Title: Proteins in abundant-protein-depleted blood plasma from people with radiographic axial spondyloarthritis, before adalimumab, in later non-responders

These plasma samples come from adults with radiographic axial spondyloarthritis at the start of adalimumab therapy. Adalimumab is a human monoclonal antibody against TNF. By week 14 these patients had not reached the response criterion used in the study. Six highly abundant proteins were removed by immunoaffinity depletion before digestion and mass spectrometry.

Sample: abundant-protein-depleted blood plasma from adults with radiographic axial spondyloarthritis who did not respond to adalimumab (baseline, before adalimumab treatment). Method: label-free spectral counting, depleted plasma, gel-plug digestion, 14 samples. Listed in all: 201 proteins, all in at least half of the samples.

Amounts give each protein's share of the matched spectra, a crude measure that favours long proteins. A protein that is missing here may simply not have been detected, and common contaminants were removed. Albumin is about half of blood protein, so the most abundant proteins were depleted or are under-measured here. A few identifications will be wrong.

rank,symbol,description,abundance (%),detected_in
1,C3,Complement C3,6.6,14/14
2,C4A,Complement C4-A,6.1,14/14
3,CFH,Complement factor H,6,14/14
4,APOB,Apolipoprotein B-100,5.3,14/14
5,HPX,Hemopexin,5,14/14
6,A2M,Alpha-2-macroglobulin,4.6,14/14
7,CP,Ceruloplasmin,4.5,14/14
8,GC,Vitamin D-binding protein,3.9,14/14
9,ITIH2,Inter-alpha-trypsin inhibitor heavy chain H2,2.9,14/14
10,PLG,Plasminogen,2.6,14/14
11,ITIH4,Inter-alpha-trypsin inhibitor heavy chain H4,2.6,14/14
12,CFB,Complement factor B,2.4,14/14
13,ITIH1,Inter-alpha-trypsin inhibitor heavy chain H1,2.1,14/14
14,SERPING1,Plasma protease C1 inhibitor,2.1,14/14
15,C5,Complement C5,2,14/14
16,FN1,Fibronectin,1.8,14/14
17,SERPINA3,Alpha-1-antichymotrypsin,1.6,14/14
18,APOA1,Apolipoprotein A-I,1.5,14/14
19,SERPINC1,Antithrombin-III,1.4,14/14
20,AFM,Afamin,1.3,14/14
21,APOH,Beta-2-glycoprotein 1,1.3,14/14
22,KNG1,Kininogen-1,1.2,14/14
23,GSN,Gelsolin,1,14/14
24,HRG,Histidine-rich glycoprotein,1,14/14
25,F2,Prothrombin,0.98,14/14
26,VTN,Vitronectin,0.93,14/14
27,SERPIND1,Heparin cofactor 2,0.9,14/14
28,C9,Complement component C9,0.88,14/14
29,C1R,Complement C1r subcomponent,0.86,14/14
30,A1BG,Alpha-1B-glycoprotein,0.85,14/14
31,C6,Complement component C6,0.79,14/14
32,C7,Complement component C7,0.77,14/14
33,C1S,Complement C1s subcomponent,0.76,14/14
34,C8B,Complement component C8 beta chain,0.75,14/14
35,ITIH3,Inter-alpha-trypsin inhibitor heavy chain H3,0.72,14/14
36,KLKB1,Plasma kallikrein,0.7,14/14
37,CFI,Complement factor I,0.61,14/14
38,C8A,Complement component C8 alpha chain,0.61,14/14
39,TF,Serotransferrin,0.57,14/14
40,C4BPA,C4b-binding protein alpha chain,0.56,14/14
41,AMBP,Protein AMBP,0.54,14/14
42,APOA4,Apolipoprotein A-IV,0.54,14/14
43,F13B,Coagulation factor XIII B chain,0.53,14/14
44,THBS1,Thrombospondin-1,0.53,14/14
45,CLU,Clusterin,0.5,14/14
46,SERPINF2,Alpha-2-antiplasmin,0.5,14/14
47,C2,Complement C2,0.43,14/14
48,APOE,Apolipoprotein E,0.41,14/14
49,F12,Coagulation factor XII,0.4,14/14
50,AZGP1,Zinc-alpha-2-glycoprotein,0.39,14/14
51,TTR,Transthyretin,0.38,14/14
52,RBP4,Retinol-binding protein 4,0.37,14/14
53,LUM,Lumican,0.35,14/14
54,PZP,Pregnancy zone protein,0.33,14/14
55,AHSG,Alpha-2-HS-glycoprotein,0.32,14/14
56,IGHM,Immunoglobulin heavy constant mu,0.31,14/14
57,SERPINF1,Pigment epithelium-derived factor,0.3,14/14
58,IGFALS,Insulin-like growth factor-binding protein complex acid labile subunit,0.3,14/14
59,AGT,Angiotensinogen,0.29,14/14
60,SERPINA4,Kallistatin,0.28,14/14
61,PGLYRP2,N-acetylmuramoyl-L-alanine amidase,0.28,14/14
62,ORM1,Alpha-1-acid glycoprotein 1,0.26,14/14
63,PROS1,Vitamin K-dependent protein S,0.25,14/14
64,LRG1,Leucine-rich alpha-2-glycoprotein,0.25,14/14
65,ORM2,Alpha-1-acid glycoprotein 2,0.24,14/14
66,C1QB,Complement C1q subcomponent subunit B,0.24,14/14
67,SERPINA7,Thyroxine-binding globulin,0.23,14/14
68,APCS,Serum amyloid P-component,0.22,14/14
69,APOA2,Apolipoprotein A-II,0.21,14/14
70,PON1,Serum paraoxonase/arylesterase 1,0.21,14/14
71,GPLD1,Phosphatidylinositol-glycan-specific phospholipase D,0.2,14/14
72,HABP2,Factor VII-activating protease,0.18,14/14
73,APOD,Apolipoprotein D,0.18,14/14
74,ATRN,Attractin,0.17,14/14
75,C1QC,Complement C1q subcomponent subunit C,0.17,14/14
76,VWF,von Willebrand factor,0.15,14/14
77,HP,Haptoglobin,0.15,13/14
78,F5,Coagulation factor V,0.14,14/14
79,CPB2,Carboxypeptidase B2,0.14,14/14
80,IGHG3,Immunoglobulin heavy constant gamma 3,0.14,13/14
81,FBLN1,Fibulin-1,0.14,14/14
82,LPA,Apolipoprotein(a),0.14,14/14
83,CFHR1,Complement factor H-related protein 1,0.13,14/14
84,F9,Coagulation factor IX,0.12,14/14
85,ECM1,Extracellular matrix protein 1,0.11,14/14
86,C4B,Complement C4-B,0.11,14/14
87,LGALS3BP,Galectin-3-binding protein,0.11,13/14
88,CPN1,Carboxypeptidase N catalytic chain,0.11,14/14
89,FCN3,Ficolin-3,0.1,14/14
90,APOM,Apolipoprotein M,0.1,14/14
91,HGFAC,Hepatocyte growth factor activator serine protease,0.098,14/14
92,CPN2,Carboxypeptidase N subunit 2,0.095,14/14
93,MASP1,Mannan-binding lectin serine protease 1,0.092,13/14
94,C8G,Complement component C8 gamma chain,0.092,14/14
95,SAA4,Serum amyloid A-4 protein,0.091,14/14
96,GP1BA,Platelet glycoprotein Ib alpha chain,0.09,14/14
97,ALB,Albumin,0.088,14/14
98,F11,Coagulation factor XI,0.084,13/14
99,CFP,Properdin,0.081,13/14
100,F10,Coagulation factor X,0.079,14/14
101,GPX3,Glutathione peroxidase 3,0.079,14/14
102,MST1,Hepatocyte growth factor-like protein,0.079,12/14
103,FETUB,Fetuin-B,0.076,14/14
104,PRG4,Proteoglycan 4,0.075,14/14
105,SERPINA5,Plasma serine protease inhibitor,0.074,13/14
106,SERPINA10,Protein Z-dependent protease inhibitor,0.074,14/14
107,QSOX1,Sulfhydryl oxidase 1,0.071,13/14
108,C1QA,Complement C1q subcomponent subunit A,0.069,13/14
109,TGFBI,Transforming growth factor-beta-induced protein ig-h3,0.067,14/14
110,CLEC3B,Tetranectin,0.065,13/14
111,CNDP1,Beta-Ala-His dipeptidase,0.064,13/14
112,CRTAC1,Cartilage acidic protein 1,0.063,13/14
113,BTD,Biotinidase,0.062,14/14
114,CD5L,CD5 antigen-like,0.06,12/14
115,SERPINA6,Corticosteroid-binding globulin,0.06,14/14
116,PF4,Platelet factor 4,0.06,13/14
117,CFHR5,Complement factor H-related protein 5,0.059,13/14
118,FGA,Fibrinogen alpha chain,0.057,13/14
119,CRP,C-reactive protein,0.054,13/14
120,SELENOP,Selenoprotein P,0.052,14/14
121,COMP,Cartilage oligomeric matrix protein,0.05,13/14
122,APOC3,Apolipoprotein C-III,0.049,14/14
123,APOL1,Apolipoprotein L1,0.049,13/14
124,C1RL,Complement C1r subcomponent-like protein,0.047,13/14
125,SHBG,Sex hormone-binding globulin,0.045,14/14
126,FCGBP,IgGFc-binding protein,0.042,13/14
127,PON3,Serum paraoxonase/lactonase 3,0.042,14/14
128,BCHE,Cholinesterase,0.04,13/14
129,PPBP,Platelet basic protein,0.037,14/14
130,LBP,Lipopolysaccharide-binding protein,0.037,14/14
131,CD14,Monocyte differentiation antigen CD14,0.037,13/14
132,SPARC,SPARC,0.036,13/14
133,CA1,Carbonic anhydrase 1,0.036,12/14
134,DBH,Dopamine beta-hydroxylase,0.033,11/14
135,PI16,Peptidase inhibitor 16,0.032,13/14
136,ADIPOQ,Adiponectin,0.032,13/14
137,IGLC2,Immunoglobulin lambda constant 2,0.03,12/14
138,LCAT,Phosphatidylcholine-sterol acyltransferase,0.029,12/14
139,PEPD,Xaa-Pro dipeptidase,0.027,13/14
140,LTF,Lactotransferrin,0.027,11/14
141,MAN1A1,"Mannosyl-oligosaccharide 1,2-alpha-mannosidase IA",0.025,12/14
142,LYVE1,Lymphatic vessel endothelial hyaluronic acid receptor 1,0.024,13/14
143,TNXB,Tenascin-X,0.023,11/14
144,VASN,Vasorin,0.023,13/14
145,EFEMP1,EGF-containing fibulin-like extracellular matrix protein 1,0.023,13/14
146,MASP2,Mannan-binding lectin serine protease 2,0.022,12/14
147,PROC,Vitamin K-dependent protein C,0.022,13/14
148,PCYOX1,Prenylcysteine oxidase 1,0.021,12/14
149,GP5,Platelet glycoprotein V,0.018,11/14
150,CFHR2,Complement factor H-related protein 2,0.018,12/14
151,DSP,Desmoplakin,0.017,9/14
152,HSPG2,Basement membrane-specific heparan sulfate proteoglycan core protein,0.016,12/14
153,IGFBP3,Insulin-like growth factor-binding protein 3,0.016,12/14
154,CRISP3,Cysteine-rich secretory protein 3,0.016,11/14
155,APOC2,Apolipoprotein C-II,0.016,11/14
156,IGHA1,Immunoglobulin heavy constant alpha 1,0.015,9/14
157,CFD,Complement factor D,0.014,11/14
158,CAT,Catalase,0.014,12/14
159,PLTP,Phospholipid transfer protein,0.014,11/14
160,LCP1,Plastin-2,0.014,11/14
161,APMAP,Adipocyte plasma membrane-associated protein,0.013,9/14
162,HSPA5,Endoplasmic reticulum chaperone BiP,0.011,12/14
163,AHCTF1,Protein ELYS,0.011,12/14
164,CDH5,Cadherin-5,0.011,10/14
165,SPARCL1,SPARC-like protein 1,0.01,11/14
166,HBB,Hemoglobin subunit beta,0.0098,13/14
167,CD163,Scavenger receptor cysteine-rich type 1 protein M130,0.0093,9/14
168,SAA1,Serum amyloid A-1 protein,0.0092,10/14
169,LYZ,Lysozyme C,0.0091,10/14
170,JUP,Junction plakoglobin,0.0088,7/14
171,CD44,CD44 antigen,0.0083,11/14
172,PCOLCE,Procollagen C-endopeptidase enhancer 1,0.0083,13/14
173,EZR,Ezrin,0.0082,11/14
174,PROZ,Vitamin K-dependent protein Z,0.0073,10/14
175,MINPP1,Multiple inositol polyphosphate phosphatase 1,0.0071,11/14
176,MBL2,Mannose-binding protein C,0.0069,10/14
177,APOC1,Apolipoprotein C-I,0.0067,8/14
178,CHL1,Neural cell adhesion molecule L1-like protein,0.0067,8/14
179,IL1RAP,Interleukin-1 receptor accessory protein,0.0067,10/14
180,IGHV3-15,Immunoglobulin heavy variable 3-15,0.0066,10/14
181,DPP4,Dipeptidyl peptidase 4,0.0064,9/14
182,GGH,Gamma-glutamyl hydrolase,0.0062,8/14
183,RARRES2,Retinoic acid receptor responder protein 2,0.0058,9/14
184,CETP,Cholesteryl ester transfer protein,0.0058,9/14
185,ADAMTS13,A disintegrin and metalloproteinase with thrombospondin motifs 13,0.0056,9/14
186,COL6A3,Collagen alpha-3(VI) chain,0.0055,8/14
187,TTN,Titin,0.0048,8/14
188,HPR,Haptoglobin-related protein,0.0046,7/14
189,ALDOA,Fructose-bisphosphate aldolase A,0.0045,8/14
190,ANG,Angiogenin,0.0045,8/14
191,NID1,Nidogen-1,0.0045,8/14
192,HBA1,Hemoglobin subunit alpha,0.0044,7/14
193,BST1,ADP-ribosyl cyclase/cyclic ADP-ribose hydrolase 2,0.0044,8/14
194,MMP2,72 kDa type IV collagenase,0.0043,8/14
195,H2AC4,Histone H2A type 1-B/E,0.0037,7/14
196,MMP9,Matrix metalloproteinase-9,0.0037,7/14
197,PTPRG,Receptor-type tyrosine-protein phosphatase gamma,0.0037,7/14
198,COLEC11,Collectin-11,0.0036,7/14
199,S100A8,Protein S100-A8,0.0036,7/14
200,HSP90B1,Endoplasmin,0.0036,7/14
201,NRP1,Neuropilin-1,0.0035,7/14

The list is dominated by complement C3, C4A and factor H, together with apolipoprotein B-100, hemopexin, alpha-2-macroglobulin and ceruloplasmin, typical of plasma once the dominant proteins are removed. Values are each protein's share of all spectra counted in the sample, not absolute amounts. Haptoglobin and serotransferrin appear low because the depletion cartridge removes them, not because they are scarce in blood.